Positive-mode lipid profile of oleate-loaded human Huh-7 hepatoma cells carrying an empty vector

Huh-7 hepatoma cells carrying an empty pCMV6 vector, the control line for the GCKR, PPP1R3B and TM6SF2 overexpression lines, were grown in delipidated serum and then loaded with albumin-bound oleic acid for a day. Lipids were measured by reversed-phase LC-MS in positive ion mode, which favours neutral lipids such as triacylglycerols, diacylglycerols and cholesteryl esters, as well as sphingomyelins. Phosphatidylcholines were captured mainly in the negative-mode run of the same samples.

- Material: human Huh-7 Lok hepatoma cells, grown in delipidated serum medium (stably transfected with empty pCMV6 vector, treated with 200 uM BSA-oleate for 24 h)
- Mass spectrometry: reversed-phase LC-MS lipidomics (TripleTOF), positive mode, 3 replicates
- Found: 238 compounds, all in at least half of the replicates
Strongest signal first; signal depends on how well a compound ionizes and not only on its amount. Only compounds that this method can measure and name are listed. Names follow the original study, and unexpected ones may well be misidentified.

- DG 36:2
- TG 52:3
- SM 34:1
- TG 52:4
- TG 54:2
- TG 50:3
- DG 34:1
- DG 38:3
- TG 54:4
- TG 52:1
- TG 48:3
- TG 48:2
- TG 56:3
- DG 34:2
- TG 50:2
- TG 56:4
- PE 38:4
- TG 52:2
- SM 42:2
- DG 32:1
- TG 50:4
- TG 46:2
- TG 58:4
- PE 38:5
- TG 46:1
- TG 56:2
- DG 36:3
- DG 36:1
- PE 36:2
- TG 50:1
- TG 56:5
- TG 53:2
- DG 38:4
- TG 54:1
- TG 60:4
- TG 58:5
- SM 42:1
- DG 32:0
- PE 36:1
- TG 52:5
- DG 38:2
- TG 54:5
- TG 48:1
- TG 44:1
- SM 33:1
- TG 54:7
- PE 40:5
- PE 36:4
- TG 46:3
- TG 46:0
- TG 48:0
- TG 44:2
- DG 34:3
- TG 49:1
- TG 58:3
- TG 51:2
- SM 41:2
- TG 51:3
- TG 51:1
- PE 34:2
- DG 40:7
- PE 38:2
- TG 60:6
- TG 53:3
- TG 49:2
- DG 36:4
- TG 56:7
- SM 41:1
- TG 54:6
- PE 40:7
- DG 35:1
- TG 58:2
- PC 38:6
- SM 40:2
- DG 32:2
- TG 54:0
- TG 56:1
- DG 40:4
- TG 52:0
- TG 49:3
- SM 42:0
- TG 58:8
- DG 30:0
- TG 52:6
- DG 38:5
- SM 33:0
- TG 50:0
- SM 35:1
- LPC 16:0
- DG 40:3
- TG 53:1
- SM 43:2
- TG 56:6
- PE 37:3
- PE 40:4
- SM 44:2
- TG 56:8
- PE 38:6
- TG 55:2
- PE 40:6
- TG 58:7
- TG 54:3
- TG 53:4
- DG 33:1
- TG 55:3
- DG 38:6
- TG 58:6
- TG 42:1
- LPC 18:0
- TG 60:7
- SM 43:1
- SM 38:0
- TG 53:6
- PE 40:3
- DG 40:5
- SM 36:2
- SM 39:1
- PE 36:5
- DG 40:2
- SM 38:1
- PE 32:2
- DG 35:2
- CE 18:1
- TG 55:1
- TG 42:0
- TG 57:3
- SM 44:1
- DG 40:6
- TG 42:2
- DG 33:2
- TG 53:5
- PE 38:7
- DG 30:1
- TG 58:9
- CE 20:2
- DG 31:0
- TG 53:0
- DG 35:3
- DG 38:1
- TG 60:10
- DG 33:0
- DG 42:2
- TG 55:5
- SM 32:1
- SM 34:2
- CE 24:1
- DG 31:1
- PE P-36:1
- PE 44:5
- DG 40:1
- LPE 18:1
- SM 35:2
- DG 37:4
- DG 30:2
- TG 60:8
- CE 22:6
- TG 60:9
- DG 37:1
- DG 35:0
- DG 42:5
- TG 49:0
- PE P-38:4
- DG 42:1
- DG 44:2
- CE 20:1
- PC 28:0
- PC 30:3
- PE P-32:0
- PE 35:3
- SM 32:0
- PE 42:6
- DG 42:9
- TG 40:0
- DG 38:7
- DG 34:4
- PE P-34:0
- DG 42:7
- CE 22:2
- SM 31:1
- CE 18:2
- DG 36:5
- DG 36:0
- LPC P-18:0
- PC 46:5
- PE 32:0
- DG 44:3
- SM 30:0
- PE P-34:1
- SM 42:4
- DG 40:8
- SM 40:1
- CE 22:1
- TG 57:8
- SM 37:0
- PE P-38:1
- LPE 16:0
- PC 34:5
- SM 45:2
- DG 39:6
- SM 37:1
- PE P-36:0
- PE 37:5
- DG 29:0
- SM 44:0
- PE P-36:2
- CE 20:3
- SM 32:2
- DG 42:8
- SM 31:0
- TG 60:11
- SM 33:2
- DG 41:1
- DG 28:1
- LPE 18:2
- DG 36:6
- SM 37:2
- CE 16:0
- DG 44:1
- PE 33:0
- LPC 20:1
- LPC 14:0
- CE 22:5
- DG 28:0
- CE 18:0
- PE 42:2
- LPC 16:1
- TG 62:12
- CE 22:4
- CE 16:1
- DG 41:6
- DG 38:0
- LPE 20:3
- TG 58:11
- LPC 26:1
- LPC 22:5
- LPC 20:0
- CE 20:4
- LPC 24:0

Triacylglycerols dominate, consistent with fatty acid loading into lipid droplets, together with diacylglycerols, sphingomyelin SM 34:1 and several ethanolamine phospholipids. The very strong DG 36:2 signal may partly come from triacylglycerols losing a fatty acid in the ion source, so diacylglycerol levels may be overstated. Cholesteryl esters are detected only at low levels.